Title: ZMO1337, Putative quercetin 2,3-dioxygenase ZMO1337, Zymomonas mobilis

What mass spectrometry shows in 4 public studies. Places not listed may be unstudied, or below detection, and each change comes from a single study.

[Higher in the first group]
  cell pellets of Zymomonas mobilis ZM4 expressing Caulobacter crescentus glycosyl hydrolase GH3; cellobiose-adapted growth vs glucose growth: 4.6-fold (n=3)
  cell pellets of Zymomonas mobilis ZM4 expressing Caulobacter crescentus glycosyl hydrolase GH3; sucrose-adapted growth vs glucose growth: 2.1-fold (n=3)
  Zymomonas mobilis ZM4 cells grown in rich medium with glucose; aerobic vs anaerobic growth, rich medium, growth phase: quantified only in RMG aerobic growth (n=3)
  anaerobic minimal-medium cultures of Zymomonas mobilis ZM4 grown on glucose; 6 h vs first sample during ammonium-limited shift to N2 fixation: 1.8-fold (n=3)
  Zymomonas mobilis ZM4 cultures grown anaerobically; 0.15 M isobutanol vs untreated minimal medium: 1.9-fold (n=4)

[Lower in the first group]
  Zymomonas mobilis ZM4 cultures grown anaerobically; 50% hydrolysate vs minimal medium: 1.5-fold (n=3)